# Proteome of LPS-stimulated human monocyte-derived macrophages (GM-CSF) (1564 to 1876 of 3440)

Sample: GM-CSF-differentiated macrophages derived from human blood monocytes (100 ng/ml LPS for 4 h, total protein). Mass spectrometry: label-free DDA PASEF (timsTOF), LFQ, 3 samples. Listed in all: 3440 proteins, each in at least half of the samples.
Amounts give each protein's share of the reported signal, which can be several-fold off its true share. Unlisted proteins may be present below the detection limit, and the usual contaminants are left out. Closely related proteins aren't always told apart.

| Gene name | Protein id | Protein name | Amount (ppm) |
| --- | --- | --- | --- |
| NCK1 | P16333 | SH2/SH3 adapter protein NCK1 | 84 |
| TBC1D15 | Q8TC07 | TBC1 domain family member 15 | 84 |
| DOK2 | O60496 | Docking protein 2 | 84 |
| MRAS | O14807 | Ras-related protein M-Ras | 84 |
| SF3A1 | Q15459 | Splicing factor 3A subunit 1 | 84 |
| CCDC22 | O60826 | Coiled-coil domain-containing protein 22 | 84 |
| KIF13B | Q9NQT8 | Kinesin-like protein KIF13B | 84 |
| DDX21 | Q9NR30 | Nucleolar RNA helicase 2 | 84 |
| MEMO1 | Q9Y316 | Protein MEMO1 | 84 |
| RUFY1 | Q96T51 | RUN and FYVE domain-containing protein 1 | 84 |
| VPS25 | Q9BRG1 | Vacuolar protein-sorting-associated protein 25 | 84 |
| CLIC2 | O15247 | Chloride intracellular channel protein 2 | 83 |
| DYNC1LI1 | Q9Y6G9 | Cytoplasmic dynein 1 light intermediate chain 1 | 83 |
| NDUFA5 | Q16718 | NADH dehydrogenase [ubiquinone] 1 alpha subcomplex subunit 5 | 83 |
| ARHGAP25 | P42331 | Rho GTPase-activating protein 25 | 83 |
| CAMK2D | Q13557 | Calcium/calmodulin-dependent protein kinase type II subunit delta | 83 |
| TMX3 | Q96JJ7 | Protein disulfide-isomerase TMX3 | 83 |
| UBE2J1 | Q9Y385 | Ubiquitin-conjugating enzyme E2 J1 | 83 |
| G3BP2 | Q9UN86 | Ras GTPase-activating protein-binding protein 2 | 83 |
| MAP2K3 | P46734 | Dual specificity mitogen-activated protein kinase kinase 3 | 83 |
| VAV1 | P15498 | Proto-oncogene vav | 83 |
| TRA2B | P62995 | Transformer-2 protein homolog beta | 83 |
| TAOK3 | Q9H2K8 | Serine/threonine-protein kinase TAO3 | 83 |
| PCNP | Q8WW12 | PEST proteolytic signal-containing nuclear protein | 83 |
| F8A1 | P23610 | 40-kDa huntingtin-associated protein | 82 |
| ALOX5AP | P20292 | Arachidonate 5-lipoxygenase-activating protein | 82 |
| ISOC1 | Q96CN7 | Isochorismatase domain-containing protein 1 | 82 |
| PABPN1 | Q86U42 | Polyadenylate-binding protein 2 | 82 |
| GNAQ | P50148 | Guanine nucleotide-binding protein G(q) subunit alpha | 82 |
| DERA | Q9Y315 | Deoxyribose-phosphate aldolase | 82 |
| RAB3GAP1 | Q15042 | Rab3 GTPase-activating protein catalytic subunit | 82 |
| DMXL2 | Q8TDJ6 | DmX-like protein 2 | 82 |
| ACOX1 | Q15067 | Peroxisomal acyl-coenzyme A oxidase 1 | 82 |
| FHL1 | Q13642 | Four and a half LIM domains protein 1 | 82 |
| MRPL12 | P52815 | Large ribosomal subunit protein bL12m | 82 |
| WASHC4 | Q2M389 | WASH complex subunit 4 | 82 |
| SUGT1 | Q9Y2Z0 | Protein SGT1 homolog | 81 |
| NIT1 | Q86X76 | Deaminated glutathione amidase | 81 |
| PIR | O00625 | Pirin | 81 |
| GALNS | P34059 | N-acetylgalactosamine-6-sulfatase | 81 |
| CNP | P09543 | 2',3'-cyclic-nucleotide 3'-phosphodiesterase | 81 |
| PLOD1 | Q02809 | Procollagen-lysine,2-oxoglutarate 5-dioxygenase 1 | 81 |
| ERLIN2 | O94905 | Erlin-2 | 81 |
| MATK | P42679 | Megakaryocyte-associated tyrosine-protein kinase | 81 |
| ARL1 | P40616 | ADP-ribosylation factor-like protein 1 | 81 |
| UPF1 | Q92900 | Regulator of nonsense transcripts 1 | 80 |
| GRIPAP1 | Q4V328 | GRIP1-associated protein 1 | 80 |
| FARSA | Q9Y285 | Phenylalanine--tRNA ligase alpha subunit | 80 |
| MGST3 | O14880 | Glutathione S-transferase 3, mitochondrial | 80 |
| PPM1F | P49593 | Protein phosphatase 1F | 80 |
| PSME3 | P61289 | Proteasome activator complex subunit 3 | 80 |
| LSM1 | O15116 | U6 snRNA-associated Sm-like protein LSm1 | 80 |
| ECPAS | Q5VYK3 | Proteasome adapter and scaffold protein ECM29 | 80 |
| PURA | Q00577 | Transcriptional activator protein Pur-alpha | 80 |
| UBXN4 | Q92575 | UBX domain-containing protein 4 | 80 |
| SMAP | O00193 | Small acidic protein | 80 |
| GALNT2 | Q10471 | Polypeptide N-acetylgalactosaminyltransferase 2 | 80 |
| UQCRQ | O14949 | Cytochrome b-c1 complex subunit 8 | 80 |
| CMAS | Q8NFW8 | N-acylneuraminate cytidylyltransferase | 79 |
| CPM | P14384 | Carboxypeptidase M | 79 |
| NRBP1 | Q9UHY1 | Nuclear receptor-binding protein | 79 |
| OSBPL8 | Q9BZF1 | Oxysterol-binding protein-related protein 8 | 79 |
| RO60 | P10155 | RNA-binding protein RO60 | 79 |
| EPB41L3 | Q9Y2J2 | Band 4.1-like protein 3 | 79 |
| XRN2 | Q9H0D6 | 5'-3' exoribonuclease 2 | 79 |
| UBA2 | Q9UBT2 | SUMO-activating enzyme subunit 2 | 79 |
| LILRA6 | Q6PI73 | Leukocyte immunoglobulin-like receptor subfamily A member 6 | 79 |
| DOCK8 | Q8NF50 | Dedicator of cytokinesis protein 8 | 79 |
| LIMK1 | P53667 | LIM domain kinase 1 | 79 |
| PRRC1 | Q96M27 | Protein PRRC1 | 79 |
| NAXE | Q8NCW5 | NAD(P)H-hydrate epimerase | 78 |
| TIMM23 | O14925 | Mitochondrial import inner membrane translocase subunit Tim23 | 78 |
| CTTN | Q14247 | Src substrate cortactin | 78 |
| SPR | P35270 | Sepiapterin reductase | 78 |
| ADRM1 | Q16186 | Proteasomal ubiquitin receptor ADRM1 | 78 |
| AK1 | P00568 | Adenylate kinase isoenzyme 1 | 78 |
| PMM2 | O15305 | Phosphomannomutase 2 | 78 |
| CRKL | P46109 | Crk-like protein | 78 |
| NUP62 | P37198 | Nuclear pore glycoprotein p62 | 78 |
| VAMP7 | P51809 | Vesicle-associated membrane protein 7 | 78 |
| CYP2S1 | Q96SQ9 | Cytochrome P450 2S1 | 78 |
| PDXDC1 | Q6P996 | Pyridoxal-dependent decarboxylase domain-containing protein 1 | 78 |
| FAM120A | Q9NZB2 | Constitutive coactivator of PPAR-gamma-like protein 1 | 78 |
| KGD4 | P82909 | Alpha-ketoglutarate dehydrogenase component 4 | 77 |
| GSTZ1 | O43708 | Maleylacetoacetate isomerase | 77 |
| RPL34 | P49207 | Large ribosomal subunit protein eL34 | 77 |
| SCCPDH | Q8NBX0 | Saccharopine dehydrogenase-like oxidoreductase | 77 |
| TM9SF3 | Q9HD45 | Transmembrane 9 superfamily member 3 | 77 |
| APOL2 | Q9BQE5 | Apolipoprotein L2 | 77 |
| OXA1L | Q15070 | Mitochondrial inner membrane protein OXA1L | 77 |
| RCN1 | Q15293 | Reticulocalbin-1 | 77 |
| ACSL5 | Q9ULC5 | Long-chain-fatty-acid--CoA ligase 5 | 77 |
| BAK1 | Q16611 | Bcl-2 homologous antagonist/killer | 77 |
| DNAJC13 | O75165 | DnaJ homolog subfamily C member 13 | 77 |
| NMI | Q13287 | N-myc-interactor | 77 |
| COPS3 | Q9UNS2 | COP9 signalosome complex subunit 3 | 77 |
| ANKFY1 | Q9P2R3 | Rabankyrin-5 | 77 |
| GNA13 | Q14344 | Guanine nucleotide-binding protein subunit alpha-13 | 77 |
| HEBP2 | Q9Y5Z4 | Heme-binding protein 2 | 77 |
| SOWAHC | Q53LP3 | Ankyrin repeat domain-containing protein SOWAHC | 77 |
| TRRAP | Q9Y4A5 | Transformation/transcription domain-associated protein | 76 |
| NDUFB4 | O95168 | NADH dehydrogenase [ubiquinone] 1 beta subcomplex subunit 4 | 76 |
| HDHD2 | Q9H0R4 | Haloacid dehalogenase-like hydrolase domain-containing protein 2 | 76 |
| PDE12 | Q6L8Q7 | 2',5'-phosphodiesterase 12 | 76 |
| COA3 | Q9Y2R0 | Cytochrome c oxidase assembly factor 3 homolog, mitochondrial | 76 |
| UBA6 | A0AVT1 | Ubiquitin-like modifier-activating enzyme 6 | 76 |
| RAD23A | P54725 | UV excision repair protein RAD23 homolog A | 76 |
| SLC27A1 | Q6PCB7 | Long-chain fatty acid transport protein 1 | 76 |
| EIF2S2 | P20042 | Eukaryotic translation initiation factor 2 subunit 2 | 76 |
| RAB11FIP1 | Q6WKZ4 | Rab11 family-interacting protein 1 | 76 |
| TSFM | P43897 | Elongation factor Ts, mitochondrial | 76 |
| SNRNP200 | O75643 | U5 small nuclear ribonucleoprotein 200 kDa helicase | 76 |
| PTGS1 | P23219 | Prostaglandin G/H synthase 1 | 76 |
| ROCK1 | Q13464 | Rho-associated protein kinase 1 | 75 |
| INPP5D | Q92835 | Phosphatidylinositol 3,4,5-trisphosphate 5-phosphatase 1 | 75 |
| CBL | P22681 | E3 ubiquitin-protein ligase CBL | 75 |
| CARS1 | P49589 | Cysteine--tRNA ligase, cytoplasmic | 75 |
| ARHGAP18 | Q8N392 | Rho GTPase-activating protein 18 | 75 |
| TTC1 | Q99614 | Tetratricopeptide repeat protein 1 | 75 |
| EDC4 | Q6P2E9 | Enhancer of mRNA-decapping protein 4 | 75 |
| TIPRL | O75663 | TIP41-like protein | 75 |
| YBX3 | P16989 | Y-box-binding protein 3 | 75 |
| LIMD2 | Q9BT23 | LIM domain-containing protein 2 | 75 |
| CETN2/CETN1 | P41208 | Centrin-2 | 75 |
| SLC25A1 | P53007 | Tricarboxylate transport protein, mitochondrial | 75 |
| PPP1CB | P62140 | Serine/threonine-protein phosphatase PP1-beta catalytic subunit | 75 |
| STX4 | Q12846 | Syntaxin-4 | 75 |
| LRRC47 | Q8N1G4 | Leucine-rich repeat-containing protein 47 | 75 |
| BTK | Q06187 | Tyrosine-protein kinase BTK | 74 |
| STK4 | Q13043 | Serine/threonine-protein kinase 4 | 74 |
| MAT2B | Q9NZL9 | Methionine adenosyltransferase 2 subunit beta | 74 |
| PSMD9 | O00233 | 26S proteasome non-ATPase regulatory subunit 9 | 74 |
| CCDC6 | Q16204 | Coiled-coil domain-containing protein 6 | 74 |
| RPA1 | P27694 | Replication protein A 70 kDa DNA-binding subunit | 74 |
| RAP1GDS1 | P52306 | Rap1 GTPase-GDP dissociation stimulator 1 | 74 |
| RBM14 | Q96PK6 | RNA-binding protein 14 | 74 |
| PIK3AP1 | Q6ZUJ8 | Phosphoinositide 3-kinase adapter protein 1 | 74 |
| FCHO2 | Q0JRZ9 | F-BAR domain only protein 2 | 74 |
| RUVBL2 | Q9Y230 | RuvB-like 2 | 73 |
| SNU13 | P55769 | NHP2-like protein 1 | 73 |
| PSAT1 | Q9Y617 | Phosphoserine aminotransferase | 73 |
| SRRM1 | Q8IYB3 | Serine/arginine repetitive matrix protein 1 | 73 |
| ATP2B4 | P23634 | Plasma membrane calcium-transporting ATPase 4 | 73 |
| ACTL6A | O96019 | Actin-like protein 6A | 73 |
| PPP1R9B | Q96SB3 | Neurabin-2 | 73 |
| IFIT1 | P09914 | Antiviral innate immune response effector IFIT1 | 73 |
| PTK2B | Q14289 | Protein-tyrosine kinase 2-beta | 73 |
| RAP2C | Q9Y3L5 | Ras-related protein Rap-2c | 73 |
| DYNLT1 | P63172 | Dynein light chain Tctex-type 1 | 73 |
| TBC1D2 | Q9BYX2 | TBC1 domain family member 2A | 73 |
| LETM1 | O95202 | Mitochondrial proton/calcium exchanger protein | 73 |
| PKN1 | Q16512 | Serine/threonine-protein kinase N1 | 72 |
| MTX1 | Q13505 | Metaxin-1 | 72 |
| LMAN1 | P49257 | Protein ERGIC-53 | 72 |
| LRP1 | Q07954 | Prolow-density lipoprotein receptor-related protein 1 | 72 |
| VPS16 | Q9H269 | Vacuolar protein sorting-associated protein 16 homolog | 72 |
| CTBP1 | Q13363 | C-terminal-binding protein 1 | 72 |
| COX17 | Q14061 | Cytochrome c oxidase copper chaperone | 72 |
| CIAO2A | Q9H5X1 | Cytosolic iron-sulfur assembly component 2A | 72 |
| KLC1 | Q07866 | Kinesin light chain 1 | 72 |
| TP53RK | Q96S44 | EKC/KEOPS complex subunit TP53RK | 72 |
| PFDN4 | Q9NQP4 | Prefoldin subunit 4 | 72 |
| RHEB | Q15382 | GTP-binding protein Rheb | 72 |
| UBE2G2 | P60604 | Ubiquitin-conjugating enzyme E2 G2 | 72 |
| MYO1C | O00159 | Unconventional myosin-Ic | 72 |
| SEPHS1 | P49903 | Selenide, water dikinase 1 | 72 |
| SEC24D | O94855 | Protein transport protein Sec24D | 72 |
| STX11 | O75558 | Syntaxin-11 | 71 |
| ATP2B1 | P20020 | Plasma membrane calcium-transporting ATPase 1 | 71 |
| GBP1 | P32455 | Guanylate-binding protein 1 | 71 |
| HYPK | Q9NX55 | Huntingtin-interacting protein K | 71 |
| CHORDC1 | Q9UHD1 | Cysteine and histidine-rich domain-containing protein 1 | 71 |
| PPP6R1 | Q9UPN7 | Serine/threonine-protein phosphatase 6 regulatory subunit 1 | 71 |
| CD40 | P25942 | Tumor necrosis factor receptor superfamily member 5 | 71 |
| MTA2 | O94776 | Metastasis-associated protein MTA2 | 71 |
| MAGED2 | Q9UNF1 | Melanoma-associated antigen D2 | 71 |
| SF3B6 | Q9Y3B4 | Splicing factor 3B subunit 6 | 71 |
| GOSR1 | O95249 | Golgi SNAP receptor complex member 1 | 70 |
| EEF1E1 | O43324 | Eukaryotic translation elongation factor 1 epsilon-1 | 70 |
| USP7 | Q93009 | Ubiquitin carboxyl-terminal hydrolase 7 | 70 |
| RPS4Y1 | P22090 | Small ribosomal subunit protein eS4, Y isoform 1 | 70 |
| CSNK2A2 | P19784 | Casein kinase II subunit alpha' | 70 |
| F13A1 | P00488 | Coagulation factor XIII A chain | 70 |
| EMC1 | Q8N766 | ER membrane protein complex subunit 1 | 70 |
| NUBP2 | Q9Y5Y2 | Cytosolic Fe-S cluster assembly factor NUBP2 | 70 |
| AP1G1 | O43747 | AP-1 complex subunit gamma-1 | 70 |
| DUSP23 | Q9BVJ7 | Dual specificity protein phosphatase 23 | 70 |
| NDUFS5 | O43920 | NADH dehydrogenase [ubiquinone] iron-sulfur protein 5 | 70 |
| SNRPA | P09012 | U1 small nuclear ribonucleoprotein A | 70 |
| ARFGEF2 | Q9Y6D5 | Brefeldin A-inhibited guanine nucleotide-exchange protein 2 | 70 |
| CERS2 | Q96G23 | Ceramide synthase 2 | 70 |
| LHPP | Q9H008 | Phospholysine phosphohistidine inorganic pyrophosphate phosphatase | 70 |
| UBE2Z | Q9H832 | Ubiquitin-conjugating enzyme E2 Z | 69 |
| CD59 | P13987 | CD59 glycoprotein | 69 |
| ARRB2 | P32121 | Beta-arrestin-2 | 69 |
| ADAR | P55265 | Double-stranded RNA-specific adenosine deaminase | 69 |
| SPNS1 | Q9H2V7 | Protein spinster homolog 1 | 69 |
| OGFR | Q9NZT2 | Opioid growth factor receptor | 69 |
| UCHL1 | P09936 | Ubiquitin carboxyl-terminal hydrolase isozyme L1 | 69 |
| RAB31 | Q13636 | Ras-related protein Rab-31 | 69 |
| AGA | P20933 | N(4)-(beta-N-acetylglucosaminyl)-L-asparaginase | 69 |
| DENND4C | Q5VZ89 | DENN domain-containing protein 4C | 69 |
| ACSS2 | Q9NR19 | Acetyl-coenzyme A synthetase, cytoplasmic | 69 |
| LAIR1 | Q6GTX8 | Leukocyte-associated immunoglobulin-like receptor 1 | 69 |
| METAP1 | P53582 | Methionine aminopeptidase 1 | 69 |
| SEC61A1 | P61619 | Protein transport protein Sec61 subunit alpha isoform 1 | 69 |
| SAE1 | Q9UBE0 | SUMO-activating enzyme subunit 1 | 68 |
| EIF4EBP1 | Q13541 | Eukaryotic translation initiation factor 4E-binding protein 1 | 68 |
| SDF2 | Q99470 | Stromal cell-derived factor 2 | 68 |
| PABPC4 | Q13310 | Polyadenylate-binding protein 4 | 68 |
| HSDL2 | Q6YN16 | Hydroxysteroid dehydrogenase-like protein 2 | 68 |
| ANKRD44 | Q8N8A2 | Serine/threonine-protein phosphatase 6 regulatory ankyrin repeat subunit B | 68 |
| CIB1 | Q99828 | Calcium and integrin-binding protein 1 | 68 |
| SCAMP1 | O15126 | Secretory carrier-associated membrane protein 1 | 68 |
| RUVBL1 | Q9Y265 | RuvB-like 1 | 68 |
| SRSF10 | O75494 | Serine/arginine-rich splicing factor 10 | 68 |
| P4HA1 | P13674 | Prolyl 4-hydroxylase subunit alpha-1 | 67 |
| IPO5 | O00410 | Importin-5 | 67 |
| CIRBP | Q14011 | Cold-inducible RNA-binding protein | 67 |
| CHID1 | Q9BWS9 | Chitinase domain-containing protein 1 | 67 |
| CTBS | Q01459 | Di-N-acetylchitobiase | 67 |
| CCZ1/CCZ1B | P86791 | Vacuolar fusion protein CCZ1 homolog | 67 |
| DNAJA2 | O60884 | DnaJ homolog subfamily A member 2 | 67 |
| JPT2 | Q9H910 | Jupiter microtubule associated homolog 2 | 67 |
| BSG | P35613 | Basigin | 67 |
| UBA7 | P41226 | Ubiquitin-like modifier-activating enzyme 7 | 67 |
| PYM1 | Q9BRP8 | Partner of Y14 and mago | 67 |
| HSD17B11 | Q8NBQ5 | Estradiol 17-beta-dehydrogenase 11 | 67 |
| ARL15 | Q9NXU5 | ADP-ribosylation factor-like protein 15 | 67 |
| TNF | P01375 | Tumor necrosis factor | 67 |
| SUMF1 | Q8NBK3 | Formylglycine-generating enzyme | 67 |
| NUCB2 | P80303 | Nucleobindin-2 | 67 |
| OS9 | Q13438 | Protein OS-9 | 67 |
| SCO1 | O75880 | Protein SCO1 homolog, mitochondrial | 67 |
| TMED5 | Q9Y3A6 | Transmembrane emp24 domain-containing protein 5 | 67 |
| BCAT2 | O15382 | Branched-chain-amino-acid aminotransferase, mitochondrial | 67 |
| RAB35 | Q15286 | Ras-related protein Rab-35 | 66 |
| TIMM8A | O60220 | Mitochondrial import inner membrane translocase subunit Tim8 A | 66 |
| EPB41L2 | O43491 | Band 4.1-like protein 2 | 66 |
| OASL | Q15646 | 2'-5'-oligoadenylate synthase-like protein | 66 |
| SNF8 | Q96H20 | Vacuolar-sorting protein SNF8 | 66 |
| GABARAPL2 | P60520 | Gamma-aminobutyric acid receptor-associated protein-like 2 | 66 |
| KTN1 | Q86UP2 | Kinectin | 66 |
| EWSR1 | Q01844 | RNA-binding protein EWS | 66 |
| HIBCH | Q6NVY1 | 3-hydroxyisobutyryl-CoA hydrolase, mitochondrial | 66 |
| ELMO1 | Q92556 | Engulfment and cell motility protein 1 | 66 |
| SAR1B | Q9Y6B6 | Small COPII coat GTPase SAR1B | 66 |
| PADI2 | Q9Y2J8 | Protein-arginine deiminase type-2 | 66 |
| PITHD1 | Q9GZP4 | PITH domain-containing protein 1 | 66 |
| TMT1B | Q6UX53 | Thiol S-methyltransferase TMT1B | 66 |
| DPM1 | O60762 | Dolichol-phosphate mannosyltransferase subunit 1 | 66 |
| MGST1 | P10620 | Microsomal glutathione S-transferase 1 | 66 |
| PLCD1 | P51178 | 1-phosphatidylinositol 4,5-bisphosphate phosphodiesterase delta-1 | 66 |
| ATAD3A/ATAD3C | Q9NVI7 | ATPase family AAA domain-containing protein 3A | 66 |
| NAA50 | Q9GZZ1 | N-alpha-acetyltransferase 50 | 66 |
| TRIM21 | P19474 | E3 ubiquitin-protein ligase TRIM21 | 66 |
| AP3D1 | O14617 | AP-3 complex subunit delta-1 | 66 |
| LPP | Q93052 | Lipoma-preferred partner | 66 |
| SPTLC1 | O15269 | Serine palmitoyltransferase 1 | 66 |
| BAG6 | P46379 | Large proline-rich protein BAG6 | 65 |
| HGS | O14964 | Hepatocyte growth factor-regulated tyrosine kinase substrate | 65 |
| MICU1 | Q9BPX6 | Calcium uptake protein 1, mitochondrial | 65 |
| ZC3HAV1 | Q7Z2W4 | Zinc finger CCCH-type antiviral protein 1 | 65 |
| RABGGTA | Q92696 | Geranylgeranyl transferase type-2 subunit alpha | 65 |
| WDR7 | Q9Y4E6 | WD repeat-containing protein 7 | 65 |
| SORT1 | Q99523 | Sortilin | 65 |
| UTRN | P46939 | Utrophin | 65 |
| RECQL | P46063 | ATP-dependent DNA helicase Q1 | 65 |
| RENBP | P51606 | N-acylglucosamine 2-epimerase | 65 |
| TMEM165 | Q9HC07 | Putative divalent cation/proton antiporter TMEM165 | 65 |
| SYAP1 | Q96A49 | Synapse-associated protein 1 | 65 |
| SELENOF | O60613 | Selenoprotein F | 65 |
| NDUFB8 | O95169 | NADH dehydrogenase [ubiquinone] 1 beta subcomplex subunit 8, mitochondrial | 65 |
| AAK1 | Q2M2I8 | AP2-associated protein kinase 1 | 65 |
| YTHDF3 | Q7Z739 | YTH domain-containing family protein 3 | 65 |
| SLC30A7 | Q8NEW0 | Zinc transporter 7 | 65 |
| NUP210 | Q8TEM1 | Nuclear pore membrane glycoprotein 210 | 65 |
| USP10 | Q14694 | Ubiquitin carboxyl-terminal hydrolase 10 | 65 |
| CMC1 | Q7Z7K0 | COX assembly mitochondrial protein homolog | 65 |
| COMMD4 | Q9H0A8 | COMM domain-containing protein 4 | 64 |
| ACP2 | P11117 | Lysosomal acid phosphatase | 64 |
| CRK | P46108 | Adapter molecule crk | 64 |
| CLIP1 | P30622 | CAP-Gly domain-containing linker protein 1 | 64 |
| CAD | P27708 | Multifunctional protein CAD | 64 |
| DDX19B | Q9UMR2 | ATP-dependent RNA helicase DDX19B | 64 |
| TRAF1 | Q13077 | TNF receptor-associated factor 1 | 64 |
| ACE | P12821 | Angiotensin-converting enzyme | 64 |
| GDAP2 | Q9NXN4 | Ganglioside-induced differentiation-associated protein 2 | 64 |
| ETFDH | Q16134 | Electron transfer flavoprotein-ubiquinone oxidoreductase, mitochondrial | 64 |
| PIN4 | Q9Y237 | Peptidyl-prolyl cis-trans isomerase NIMA-interacting 4 | 64 |
| NEK6 | Q9HC98 | Serine/threonine-protein kinase Nek6 | 64 |
| SURF4 | O15260 | Surfeit locus protein 4 | 64 |
| GRSF1 | Q12849 | G-rich sequence factor 1 | 64 |
| BCL2L13 | Q9BXK5 | Bcl-2-like protein 13 | 64 |
| CAMK1 | Q14012 | Calcium/calmodulin-dependent protein kinase type 1 | 64 |
| RALA | P11233 | Ras-related protein Ral-A | 64 |
| VAPB | O95292 | Vesicle-associated membrane protein-associated protein B/C | 64 |
| CTSG | P08311 | Cathepsin G | 63 |
| FXR1 | P51114 | RNA-binding protein FXR1 | 63 |
| EHBP1L1 | Q8N3D4 | EH domain-binding protein 1-like protein 1 | 63 |
| GMIP | Q9P107 | GEM-interacting protein | 63 |
| ACY1 | Q03154 | Aminoacylase-1 | 63 |
| SPAST | Q9UBP0 | Spastin | 63 |
| COMMD3 | Q9UBI1 | COMM domain-containing protein 3 | 63 |
| GLRX5 | Q86SX6 | Glutaredoxin-related protein 5, mitochondrial | 63 |
| SRXN1 | Q9BYN0 | Sulfiredoxin-1 | 63 |
| LBR | Q14739 | Delta(14)-sterol reductase LBR | 63 |
| HINT2 | Q9BX68 | Adenosine 5'-monophosphoramidase HINT2 | 63 |
| SNX9 | Q9Y5X1 | Sorting nexin-9 | 63 |
| NAA10 | P41227 | N-alpha-acetyltransferase 10 | 63 |
| SEC63 | Q9UGP8 | Translocation protein SEC63 homolog | 63 |
| UNC45A | Q9H3U1 | Protein unc-45 homolog A | 63 |
| PPP1CC | P36873 | Serine/threonine-protein phosphatase PP1-gamma catalytic subunit | 63 |